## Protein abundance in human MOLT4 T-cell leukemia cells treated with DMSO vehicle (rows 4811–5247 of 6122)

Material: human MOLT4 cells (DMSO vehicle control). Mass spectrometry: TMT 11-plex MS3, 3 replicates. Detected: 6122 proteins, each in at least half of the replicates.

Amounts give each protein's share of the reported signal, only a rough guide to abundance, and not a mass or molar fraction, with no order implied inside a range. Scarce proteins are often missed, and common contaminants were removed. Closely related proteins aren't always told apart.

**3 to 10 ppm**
* ABCG1, ATP-binding cassette sub-family G member 1
* ABITRAM, Protein Abitram
* ABRAXAS1, BRCA1-A complex subunit Abraxas 1
* ACSS2, Acetyl-coenzyme A synthetase, cytoplasmic
* ACTR5, Actin-related protein 5
* AGO3, Protein argonaute-3
* AGTPBP1, Cytosolic carboxypeptidase 1
* AHCYL2, Adenosylhomocysteinase 3
* AIF1L, Allograft inflammatory factor 1-like
* ALG13, UDP-N-acetylglucosamine transferase subunit ALG13
* ALKBH2, DNA oxidative demethylase ALKBH2
* ALKBH8, tRNA (carboxymethyluridine(34)-5-O)-methyltransferase ALKBH8
* AMBRA1, Activating molecule in BECN1-regulated autophagy protein 1
* AMMECR1L, AMMECR1-like protein
* AMPD3, AMP deaminase 3
* ANKRD11, Ankyrin repeat domain-containing protein 11
* AP3M2, AP-3 complex subunit mu-2
* AP5M1, AP-5 complex subunit mu-1
* ARHGAP11A, Rho GTPase-activating protein 11A
* ARHGAP29, Rho GTPase-activating protein 29
* ARID3A, AT-rich interactive domain-containing protein 3A
* ARK2N, Protein ARK2N
* ARNT, Aryl hydrocarbon receptor nuclear translocator
* ARPC1A, Actin-related protein 2/3 complex subunit 1A
* ASDURF, ASNSD1 upstream open reading frame protein
* ASPSCR1, Tether containing UBX domain for GLUT4
* ATP1A3, Sodium/potassium-transporting ATPase subunit alpha-3
* B3GALT6, Beta-1,3-galactosyltransferase 6
* BACC1, BPTF-associated chromatin complex component 1
* BCKDK, Branched-chain alpha-ketoacid dehydrogenase kinase
* BCOR, BCL-6 corepressor
* BCORL1, BCL-6 corepressor-like protein 1
* BLOC1S3, Biogenesis of lysosome-related organelles complex 1 subunit 3
* BRF1, Transcription factor IIIB 90 kDa subunit
* BRMS1L, Breast cancer metastasis-suppressor 1-like protein
* C11orf54, Ester hydrolase C11orf54
* C5orf22, UPF0489 protein C5orf22
* C5orf24, UPF0461 protein C5orf24
* C8orf82, UPF0598 protein C8orf82
* CALCOCO1, Calcium-binding and coiled-coil domain-containing protein 1
* CAND2, Cullin-associated NEDD8-dissociated protein 2
* CANT1, Soluble calcium-activated nucleotidase 1
* CASP8AP2, CASP8-associated protein 2
* CCDC127, Coiled-coil domain-containing protein 127
* CCDC28A, Coiled-coil domain-containing protein 28A
* CCDC61, Centrosomal protein CCDC61
* CCDC88B, Coiled-coil domain-containing protein 88B
* CCDC9, Coiled-coil domain-containing protein 9
* CCP110, Centriolar coiled-coil protein of 110 kDa
* CD4, T-cell surface glycoprotein CD4
* CD46, Membrane cofactor protein
* CD84, SLAM family member 5
* CDC26, Anaphase-promoting complex subunit CDC26
* CDC7, Cell division cycle 7-related protein kinase
* CDK19, Cyclin-dependent kinase 19
* CENPI, Centromere protein I
* CENPL, Centromere protein L
* CENPN, Centromere protein N
* CENPS, Centromere protein S
* CEP44, Centrosomal protein of 44 kDa
* CEP72, Centrosomal protein of 72 kDa
* CLN5, Bis(monoacylglycero)phosphate synthase CLN5
* CMC2, COX assembly mitochondrial protein 2 homolog
* COA7, Cytochrome c oxidase assembly factor 7
* COPRS, Coordinator of PRMT5 and differentiation stimulator
* COQ8A, Atypical kinase COQ8A, mitochondrial
* CPT1A, Carnitine O-palmitoyltransferase 1, liver isoform
* CRACD, Capping protein-inhibiting regulator of actin dynamics
* CRADD, Death domain-containing protein CRADD
* CRK, Adapter molecule crk
* CSNK1G1, Casein kinase I isoform gamma-1
* CTHRC1, Collagen triple helix repeat-containing protein 1
* CTNNB1, Catenin beta-1
* CUEDC2, CUE domain-containing protein 2
* CWF19L2, CWF19-like protein 2
* CYP2U1, Cytochrome P450 2U1
* DAB2IP, Disabled homolog 2-interacting protein
* DAP, Death-associated protein 1
* DBF4, Protein DBF4 homolog A
* DDHD1, Phospholipase DDHD1
* DENND10/DENND10P1, DENN domain-containing protein 10
* DENND11, DENN domain-containing protein 11
* DENND4A, C-myc promoter-binding protein
* DFFB, DNA fragmentation factor subunit beta
* DHRS11, Dehydrogenase/reductase SDR family member 11
* DHRS7B, Dehydrogenase/reductase SDR family member 7B
* DHTKD1, 2-oxoadipate dehydrogenase complex component E1
* DIS3L, DIS3-like exonuclease 1
* DNAJB4, DnaJ homolog subfamily B member 4
* DNAL1, Dynein axonemal light chain 1
* DOCK9, Dedicator of cytokinesis protein 9
* DOLPP1, Dolichyldiphosphatase 1
* DPH1, 2-(3-amino-3-carboxypropyl)histidine synthase subunit 1
* DROSHA, Ribonuclease 3
* DYNC2I2, Cytoplasmic dynein 2 intermediate chain 2
* E2F3, Transcription factor E2F3
* E2F7, Transcription factor E2F7
* EAPP, E2F-associated phosphoprotein
* EEF1AKMT2, EEF1A lysine methyltransferase 2
* EIF4EBP1, Eukaryotic translation initiation factor 4E-binding protein 1
* ELOVL4, Very long chain fatty acid elongase 4
* EMB, Embigin
* ENAH, Protein enabled homolog
* EPHA3, Ephrin type-A receptor 3
* EPHX2, Bifunctional epoxide hydrolase 2
* ERAL1, GTPase Era, mitochondrial
* EYA3, Protein phosphatase EYA3
* FAM168A, Protein FAM168A
* FAM204A, Protein FAM204A
* FARS2, Phenylalanine--tRNA ligase, mitochondrial
* FBXL18, F-box/LRR-repeat protein 18
* FBXO28, F-box only protein 28
* FBXO30, F-box only protein 30
* FHIP2B, FHF complex subunit HOOK-interacting protein 2B
* FHOD1, FH1/FH2 domain-containing protein 1
* FNBP1L, Formin-binding protein 1-like
* FOXP1, Forkhead box protein P1
* FTSJ1, tRNA (cytidine(32)/guanosine(34)-2'-O)-methyltransferase
* GALNT1, Polypeptide N-acetylgalactosaminyltransferase 1
* GALNT6, Polypeptide N-acetylgalactosaminyltransferase 6
* GATD1, Glutamine amidotransferase-like class 1 domain-containing protein 1
* GATM, Glycine amidinotransferase, mitochondrial
* GEMIN2, Gem-associated protein 2
* GFRA1, GDNF family receptor alpha-1
* GNB4, Guanine nucleotide-binding protein subunit beta-4
* GOLM2, Protein GOLM2
* GOPC, Golgi-associated PDZ and coiled-coil motif-containing protein
* GPD1L, Glycerol-3-phosphate dehydrogenase 1-like protein
* GRAMD2B, GRAM domain-containing protein 2B
* GRAP, GRB2-related adapter protein
* GRK3, G protein-coupled receptor kinase 3
* GRK5, G protein-coupled receptor kinase 5
* GRK6, G protein-coupled receptor kinase 6
* GSTZ1, Maleylacetoacetate isomerase
* GTF2H5, General transcription factor IIH subunit 5
* GTF3C6, General transcription factor 3C polypeptide 6
* GTPBP8, GTP-binding protein 8
* HACD1, Very-long-chain (3R)-3-hydroxyacyl-CoA dehydratase 1
* HACD2, Very-long-chain (3R)-3-hydroxyacyl-CoA dehydratase 2
* HDAC8, Histone deacetylase 8
* HECTD4, Probable E3 ubiquitin-protein ligase HECTD4
* HERC2, E3 ubiquitin-protein ligase HERC2
* HERC4, Probable E3 ubiquitin-protein ligase HERC4
* HEXD, Hexosaminidase D
* HGSNAT, Heparan-alpha-glucosaminide N-acetyltransferase
* HIP1, Huntingtin-interacting protein 1
* HMBOX1, Homeobox-containing protein 1
* HPS5, BLOC-2 complex member HPS5
* HPS6, BLOC-2 complex member HPS6
* HS1BP3, HCLS1-binding protein 3
* HYCC2, Hyccin 2
* IFT56, Intraflagellar transport protein 56
* IKZF3, Zinc finger protein Aiolos
* ING2, Inhibitor of growth protein 2
* ING5, Inhibitor of growth protein 5
* INIP, SOSS complex subunit C
* INO80C, INO80 complex subunit C
* INO80E, INO80 complex subunit E
* INTS13, Integrator complex subunit 13
* ISG20L2, Interferon-stimulated 20 kDa exonuclease-like 2
* ITK, Tyrosine-protein kinase ITK/TSK
* ITSN1, Intersectin-1
* KAT14, Cysteine-rich protein 2-binding protein
* KATNAL1, Katanin p60 ATPase-containing subunit A-like 1
* KCMF1, E3 ubiquitin-protein ligase KCMF1
* KCTD12, BTB/POZ domain-containing protein KCTD12
* KDM4A, Lysine-specific demethylase 4A
* KDM6A, Lysine-specific demethylase 6A
* KIF1B/KIF1A, Kinesin-like protein KIF1B
* KLF16, Krueppel-like factor 16
* KLHL7, Kelch-like protein 7
* KRIT1, Krev interaction trapped protein 1
* LACTB, Serine beta-lactamase-like protein LACTB, mitochondrial
* LAT, Linker for activation of T-cells family member 1
* LGALSL, Galectin-related protein
* LIG4, DNA ligase 4
* LIME1, Lck-interacting transmembrane adapter 1
* LIMK2, LIM domain kinase 2
* LIN37, Protein lin-37 homolog
* LIX1L, LIX1-like protein
* LLGL2, LLGL scribble cell polarity complex component 2
* LMBRD2, G-protein coupled receptor-associated protein LMBRD2
* LMF2, Lipase maturation factor 2
* LMO7, LIM domain only protein 7
* LPCAT4, Lysophospholipid acyltransferase LPCAT4
* LRCH4, Leucine-rich repeat and calponin homology domain-containing protein 4
* LRRC42, Leucine-rich repeat-containing protein 42
* LRSAM1, E3 ubiquitin-protein ligase LRSAM1
* MADD, MAP kinase-activating death domain protein
* MAFG, Transcription factor MafG
* MAN2A1, Alpha-mannosidase 2
* MARCKS, Myristoylated alanine-rich C-kinase substrate
* MASTL, Serine/threonine-protein kinase greatwall
* MBIP, MAP3K12-binding inhibitory protein 1
* MBTD1, MBT domain-containing protein 1
* MCUB, Calcium uniporter regulatory subunit MCUb, mitochondrial
* MED26, Mediator of RNA polymerase II transcription subunit 26
* MED30, Mediator of RNA polymerase II transcription subunit 30
* MED31, Mediator of RNA polymerase II transcription subunit 31
* MED7, Mediator of RNA polymerase II transcription subunit 7
* MINPP1, Multiple inositol polyphosphate phosphatase 1
* MIS18A, Protein Mis18-alpha
* MKLN1, Muskelin
* MLLT11, Protein AF1q
* MMGT1, ER membrane protein complex subunit 5
* MOB2, MOB kinase activator 2
* MOCS1, Molybdenum cofactor biosynthesis protein 1
* MRNIP, MRN complex-interacting protein
* MRPL10, Large ribosomal subunit protein uL10m
* MRPL42, Large ribosomal subunit protein mL42
* MSL1, Male-specific lethal 1 homolog
* MSRB2, Methionine-R-sulfoxide reductase B2, mitochondrial
* MTFR1L, Mitochondrial fission regulator 1-like
* MTG2, Mitochondrial ribosome-associated GTPase 2
* MYL1, Myosin light chain 1/3, skeletal muscle isoform
* MYO5A, Unconventional myosin-Va
* N4BP2L2, NEDD4-binding protein 2-like 2
* NAA20, N-alpha-acetyltransferase 20
* NAP1L5, Nucleosome assembly protein 1-like 5
* NAPEPLD, N-acyl-phosphatidylethanolamine-hydrolyzing phospholipase D
* NAXD, ATP-dependent (S)-NAD(P)H-hydrate dehydratase
* NCOA6, Nuclear receptor coactivator 6
* NDUFA3, NADH dehydrogenase [ubiquinone] 1 alpha subcomplex subunit 3
* NEDD4L, E3 ubiquitin-protein ligase NEDD4-like
* NEIL3, Endonuclease 8-like 3
* NF2, Merlin
* NFX1, Transcriptional repressor NF-X1
* NKTR, NK-tumor recognition protein
* NPAT, Protein NPAT
* NRDE2, Nuclear exosome regulator NRDE2
* NT5DC3, 5'-nucleotidase domain-containing protein 3
* NUCB1, Nucleobindin-1
* ODR4, Protein odr-4 homolog
* OIP5, Protein Mis18-beta
* OS9, Endoplasmic reticulum lectin
* OSBPL5, Oxysterol-binding protein-related protein 5
* OTUD5, OTU domain-containing protein 5
* PARP10, Protein mono-ADP-ribosyltransferase PARP10
* PARP12, Protein mono-ADP-ribosyltransferase PARP12
* PAX6, Paired box protein Pax-6
* PBXIP1, Pre-B-cell leukemia transcription factor-interacting protein 1
* PCCB, Propionyl-CoA carboxylase beta chain, mitochondrial
* PCGF6, Polycomb group RING finger protein 6
* PDF, Peptide deformylase, mitochondrial
* PDLIM2, PDZ and LIM domain protein 2
* PDSS1, All trans-polyprenyl-diphosphate synthase PDSS1
* PDZD11, PDZ domain-containing protein 11
* PGS1, CDP-diacylglycerol--glycerol-3-phosphate 3-phosphatidyltransferase, mitochondrial
* PHKA2, Phosphorylase b kinase regulatory subunit alpha, liver isoform
* PI4K2B, Phosphatidylinositol 4-kinase type 2-beta
* PI4KB, Phosphatidylinositol 4-kinase beta
* PIBF1, Progesterone-induced-blocking factor 1
* PIK3CA, Phosphatidylinositol 4,5-bisphosphate 3-kinase catalytic subunit alpha isoform
* PIP4P1, Type 1 phosphatidylinositol 4,5-bisphosphate 4-phosphatase
* PISD, Phosphatidylserine decarboxylase proenzyme, mitochondrial
* PITPNC1, Cytoplasmic phosphatidylinositol transfer protein 1
* PKN2, Serine/threonine-protein kinase N2
* PLA2G15, Lysosomal phospholipase A and acyltransferase
* PLCL1, Inactive phospholipase C-like protein 1
* PLCL2, Inactive phospholipase C-like protein 2
* PLEKHF2, Pleckstrin homology domain-containing family F member 2
* PLOD3, Multifunctional procollagen lysine hydroxylase and glycosyltransferase LH3
* PNPLA8, Calcium-independent phospholipase A2-gamma
* POC5, Centrosomal protein POC5
* POGLUT2, Protein O-glucosyltransferase 2
* POLG2, DNA polymerase subunit gamma-2
* POLH, DNA polymerase eta
* POLR1D, DNA-directed RNA polymerases I and III subunit RPAC2
* PPFIBP1, Liprin-beta-1
* PPP3CC, Serine/threonine-protein phosphatase 2B catalytic subunit gamma isoform
* PPT2, Lysosomal thioesterase PPT2
* PRMT6, Protein arginine N-methyltransferase 6
* PTDSS2, Phosphatidylserine synthase 2
* PTPN9, Tyrosine-protein phosphatase non-receptor type 9
* PTPRF, Receptor-type tyrosine-protein phosphatase F
* PTPRK, Receptor-type tyrosine-protein phosphatase kappa
* PTRH1, Peptidyl-tRNA hydrolase
* PUS10, tRNA pseudouridine synthase Pus10
* PWWP2A, PWWP domain-containing protein 2A
* QRSL1, Glutamyl-tRNA(Gln) amidotransferase subunit A, mitochondrial
* QSER1, Glutamine and serine-rich protein 1
* R3HCC1, R3H and coiled-coil domain-containing protein 1
* RAD9A, Cell cycle checkpoint control protein RAD9A
* RAI1, Retinoic acid-induced protein 1
* RALGAPA2, Ral GTPase-activating protein subunit alpha-2
* RAP2C, Ras-related protein Rap-2c
* RARS2, Probable arginine--tRNA ligase, mitochondrial
* RBL1, Retinoblastoma-like protein 1
* RBL2, Retinoblastoma-like protein 2
* RBM3, RNA-binding protein 3
* RECQL4, ATP-dependent DNA helicase Q4
* RENBP, N-acylglucosamine 2-epimerase
* RETSAT, All-trans-retinol 13,14-reductase
* REXO1, RNA exonuclease 1 homolog
* RFX7, DNA-binding protein RFX7
* RHOF, Rho-related GTP-binding protein RhoF
* RHOH, Rho-related GTP-binding protein RhoH
* RMC1, Regulator of MON1-CCZ1 complex
* RNF123, E3 ubiquitin-protein ligase RNF123
* RNF14, E3 ubiquitin-protein ligase RNF14
* RNF25, E3 ubiquitin-protein ligase RNF25
* RPF1, Ribosome production factor 1
* RRM2B, Ribonucleoside-diphosphate reductase subunit M2 B
* RTEL1, Regulator of telomere elongation helicase 1
* SAC3D1, SAC3 domain-containing protein 1
* SBF1, Myotubularin-related protein 5
* SCRN2, Secernin-2
* SCRN3, Secernin-3
* SDF4, 45 kDa calcium-binding protein
* SELENOT, Thioredoxin reductase-like selenoprotein T
* SERPINB1, Leukocyte elastase inhibitor
* SFXN4, Sideroflexin-4
* SGF29, SAGA-associated factor 29
* SGO1, Shugoshin 1
* SIGMAR1, Sigma non-opioid intracellular receptor 1
* SIPA1L1, Signal-induced proliferation-associated 1-like protein 1
* SLC25A17, Peroxisomal membrane protein PMP34
* SLC25A32, Solute carrier family 25 member 32
* SLC30A6, Zinc transporter 6
* SLC30A9, Proton-coupled zinc antiporter SLC30A9, mitochondrial
* SLC35A1, CMP-sialic acid transporter
* SLC35E1, Solute carrier family 35 member E1
* SLC4A2, Anion exchange protein 2
* SLC5A6, Sodium-dependent multivitamin transporter
* SMARCA2, SWI/SNF-related matrix-associated actin-dependent regulator of chromatin subfamily A member 2
* SMG7, Nonsense-mediated mRNA decay factor SMG7
* SNRNP48, U11/U12 small nuclear ribonucleoprotein 48 kDa protein
* SNTB2, Beta-2-syntrophin
* SNX8, Sorting nexin-8
* SPICE1, Spindle and centriole-associated protein 1
* SRGAP2/SRGAP2B, SLIT-ROBO Rho GTPase-activating protein 2
* STARD3NL, STARD3 N-terminal-like protein
* STARD7, StAR-related lipid transfer protein 7, mitochondrial
* SUN1, SUN domain-containing protein 1
* SUPT4H1, Transcription elongation factor SPT4
* SUPT7L, STAGA complex 65 subunit gamma
* SVIL, Supervillin
* SYF2, Pre-mRNA-splicing factor SYF2
* TAOK2, Serine/threonine-protein kinase TAO2
* TBC1D14, TBC1 domain family member 14
* TBC1D22A/TBC1D22B, TBC1 domain family member 22A
* TBC1D2B, TBC1 domain family member 2B
* TENT4B, Terminal nucleotidyltransferase 4B
* TEX30, Testis-expressed protein 30
* TFPT, TCF3 fusion partner
* THADA, tRNA (32-2'-O)-methyltransferase regulator THADA
* THNSL1, Threonine synthase-like 1
* TIFA, TRAF-interacting protein with FHA domain-containing protein A
* TIMM21, Mitochondrial import inner membrane translocase subunit Tim21
* TIMM29, Mitochondrial import inner membrane translocase subunit Tim29
* TM7SF3, Transmembrane 7 superfamily member 3
* TMEM131L, Transmembrane protein 131-like
* TMEM135, Transmembrane protein 135
* TMEM237, Transmembrane protein 237
* TMEM65, Transmembrane protein 65
* TMEM9, Proton-transporting V-type ATPase complex assembly regulator TMEM9
* TMX4, Thioredoxin-related transmembrane protein 4
* TNIP1, TNFAIP3-interacting protein 1
* TNRC6C, Trinucleotide repeat-containing gene 6C protein
* TOR1AIP2, Torsin-1A-interacting protein 2
* TP53BP2, Apoptosis-stimulating of p53 protein 2
* TRABD, TraB domain-containing protein
* TRAPPC10, Trafficking protein particle complex subunit 10
* TRIAP1, TP53-regulated inhibitor of apoptosis 1
* TRIP10, Cdc42-interacting protein 4
* TRIP11, Thyroid receptor-interacting protein 11
* TRMT10A, tRNA methyltransferase 10 homolog A
* TRMT2B, tRNA (uracil-5-)-methyltransferase homolog B
* TSC2, Tuberin
* TSEN34, tRNA-splicing endonuclease subunit Sen34
* TSPAN14, Tetraspanin-14
* TSPYL1, Testis-specific Y-encoded-like protein 1
* TSSC4, U5 small nuclear ribonucleoprotein TSSC4
* TTF1, Transcription termination factor 1
* TTPAL, Alpha-tocopherol transfer protein-like
* TUT7, Terminal uridylyltransferase 7
* UBAC1, Ubiquitin-associated domain-containing protein 1
* UBN2, Ubinuclein-2
* UBXN6, UBX domain-containing protein 6
* USF1, Upstream stimulatory factor 1
* USP37, Ubiquitin carboxyl-terminal hydrolase 37
* VAMP4, Vesicle-associated membrane protein 4
* VHL, von Hippel-Lindau disease tumor suppressor
* VLDLR, Very low-density lipoprotein receptor
* VPS18, Vacuolar protein sorting-associated protein 18 homolog
* VPS37A, Vacuolar protein sorting-associated protein 37A
* VPS41, Vacuolar protein sorting-associated protein 41 homolog
* WDR47, WD repeat-containing protein 47
* WDR6, tRNA (34-2'-O)-methyltransferase regulator WDR6
* WDR7, WD repeat-containing protein 7
* WDR73, Integrator complex assembly factor WDR73
* WDR91, WD repeat-containing protein 91
* WIPI2, WD repeat domain phosphoinositide-interacting protein 2
* WT1, Wilms tumor protein
* XPNPEP3, Xaa-Pro aminopeptidase 3
* XRCC3, DNA repair protein XRCC3
* XXYLT1, Xyloside xylosyltransferase 1
* XYLB, Xylulose kinase
* YEATS2, YEATS domain-containing protein 2
* YPEL5, Protein yippee-like 5
* ZBED4, Zinc finger BED domain-containing protein 4
* ZBTB14, Zinc finger and BTB domain-containing protein 14
* ZBTB44, Zinc finger and BTB domain-containing protein 44
* ZCRB1, Zinc finger CCHC-type and RNA-binding motif-containing protein 1
* ZDHHC5, Palmitoyltransferase ZDHHC5
* ZFAND3, AN1-type zinc finger protein 3
* ZNF143, Zinc finger protein 143
* ZNF280C, Zinc finger protein 280C
* ZNF280D, Zinc finger protein 280D
* ZNF48, Zinc finger protein 48
* ZNF8, Zinc finger protein 8

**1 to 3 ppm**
* AIDA, Axin interactor, dorsalization-associated protein
* ALKBH4, Alpha-ketoglutarate-dependent dioxygenase alkB homolog 4
* ANKRD50, Ankyrin repeat domain-containing protein 50
* ANKRD52, Serine/threonine-protein phosphatase 6 regulatory ankyrin repeat subunit C
* DMAC2, Distal membrane-arm assembly complex protein 2
* DOT1L, Histone-lysine N-methyltransferase, H3 lysine-79 specific
* FKBP7, Peptidyl-prolyl cis-trans isomerase FKBP7
* GATC, Glutamyl-tRNA(Gln) amidotransferase subunit C, mitochondrial
* IBTK, Inhibitor of Bruton tyrosine kinase
* IPO13, Importin-13
* KEAP1, Kelch-like ECH-associated protein 1
* LRRC8A, Volume-regulated anion channel subunit LRRC8A
* MRS2, Magnesium transporter MRS2 homolog, mitochondrial
* MRTFB, Myocardin-related transcription factor B
* NADK, NAD kinase
* NTAQ1, Protein N-terminal glutamine amidohydrolase
* PAAF1, Proteasomal ATPase-associated factor 1
* SELENOS, Selenoprotein S
* SINHCAF, SIN3-HDAC complex-associated factor
* SLC25A13, Electrogenic aspartate/glutamate antiporter SLC25A13, mitochondrial
* SLC25A29, Mitochondrial basic amino acids transporter
* TBC1D23, TBC1 domain family member 23
* TIMM10B, Mitochondrial import inner membrane translocase subunit Tim10 B
* TMEM41A, Transmembrane protein 41A
* TOR3A, Torsin-3A
* UBIAD1, UbiA prenyltransferase domain-containing protein 1